**Bos taurus HSPA12A Heat shock 70 kDa protein 12A [F1MJ70]**

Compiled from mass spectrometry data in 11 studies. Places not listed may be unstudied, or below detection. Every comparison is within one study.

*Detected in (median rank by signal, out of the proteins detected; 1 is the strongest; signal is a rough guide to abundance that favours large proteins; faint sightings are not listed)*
- cerebral cortex [rank 77 of 1200 (1 study)]
- kidney [rank 230 of 5200 (1 study)]
- arcuate nucleus [rank 350 of 4300 (1 study)]
- vitreous humor [rank 400 of 1200 (1 study)]
- testis [rank 1300 of 4400 (1 study)]
- anterior pituitary [rank 1900 of 3800 (1 study)]
- MDBK cells [rank 1900 of 3100 (1 study)]
- MDBK cells (Bos taurus with Caprine alphaherpesvirus 1) [rank 1900 of 3100 (1 study)]
- granulosa cells [rank 2500 of 4100 (1 study)]

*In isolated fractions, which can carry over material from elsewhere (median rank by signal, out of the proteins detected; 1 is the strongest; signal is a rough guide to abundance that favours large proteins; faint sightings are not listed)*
- vitreous humor, extracellular vesicles [rank 150 of 970 (1 study)]
- rod outer segments, membranes [rank 760 of 2900 (1 study)]

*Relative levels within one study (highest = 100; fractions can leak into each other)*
- ovarian cortex decellularized extracellular matrix 100, ovarian medulla decellularized extracellular matrix 82, endometrium decellularized extracellular matrix 25, oviduct decellularized extracellular matrix 16

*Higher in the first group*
- conventional differentiation medium vs undifferentiated myoblasts in myoblast medium [primary bovine myoblast lines derived from skeletal muscle and expanded in culture]: 1.8-fold (n=2)